## STYXL1 – Serine/threonine/tyrosine-interacting-like protein 1, Homo sapiens

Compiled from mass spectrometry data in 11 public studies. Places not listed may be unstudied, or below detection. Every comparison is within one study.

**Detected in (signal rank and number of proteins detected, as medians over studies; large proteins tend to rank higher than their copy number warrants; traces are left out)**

sperm; #1300 of 3300 (6 studies, 1000 to 2400)
nasal epithelium ALI culture; #1600 of 4300 (1 study)
nasal epithelium ALI culture (Homo sapiens with Severe acute respiratory syndrome coronavirus 2); #1800 of 4300 (1 study)
germinal vesicle oocytes; #3300 of 6000 (1 study)

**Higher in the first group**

elesclomol with CuCl2 vs vehicle (DMSO) — human HT-1080 fibrosarcoma cells — 1.6-fold (n=3)
8 uM Bortezomib (4 h) vs untreated, proliferative cells — human IMR90 lung fibroblasts — quantified only in Prolif. + Bortezomib (n=4)
8 uM Bortezomib (4 h) vs untreated, senescent cells — human IMR90 lung fibroblasts — quantified only in Senescent + Bortezomib (n=4)

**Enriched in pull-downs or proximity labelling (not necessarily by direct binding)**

TurboID-TRIM52 pull-down vs TurboID-EGFP pull-down, both with epoxomicin — streptavidin pull-downs of biotinylated proteins from human RKO cells expressing TurboID-TRIM52 vs streptavidin pull-downs of biotinylated proteins from human RKO cells expressing TurboID-EGFP — 3.5-fold (n=3)